26S proteasome regulatory subunit 7 (I79_008802), Cricetulus griseus

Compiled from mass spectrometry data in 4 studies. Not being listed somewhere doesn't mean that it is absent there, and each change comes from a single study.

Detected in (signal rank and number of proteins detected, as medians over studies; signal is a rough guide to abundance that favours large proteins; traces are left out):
* CHO-K1 cells: no. 280 of 4400 (3 studies, 200 to 350)
* CHO-K1GS cells: no. 390 of 4700 (1 study)

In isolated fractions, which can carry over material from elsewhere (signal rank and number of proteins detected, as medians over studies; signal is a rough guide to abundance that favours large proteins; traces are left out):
* CHO cells, subcellular fractions pooled: no. 300 of 4600 (1 study)